# STE14 Protein-S-isoprenylcysteine O-methyltransferase, Saccharomyces cerevisiae

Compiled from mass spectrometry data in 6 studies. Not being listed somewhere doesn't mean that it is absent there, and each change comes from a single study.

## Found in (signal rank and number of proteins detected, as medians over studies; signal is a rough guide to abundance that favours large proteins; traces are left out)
cultured cells  rank 2200 of 3800 (2 studies, 2200 to 2300)

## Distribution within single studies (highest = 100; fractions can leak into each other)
fractions of cultured cells: ER membranes, Rtn1 immunoisolation 100, carbonate-washed membranes 21, crude membranes 11, whole 6
fractions of cultured cells: 6,000 g pellet 100, 3,000 g pellet 90, 1,000 g pellet 69, 12,000 g pellet 45, down to 24,000 g pellet 21

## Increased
chromatin fraction of alpha-factor G1-arrested Saccharomyces cerevisiae cells; Zeocin vs untreated, in wild-type cells: 1.3-fold (n=3)

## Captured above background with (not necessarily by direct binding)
anti-ALFA pull-downs from Saccharomyces cerevisiae cells; ALFA-tagged Lcb1 pull-down vs untagged control pull-down: quantified only in Lcb1 wild type (n=3)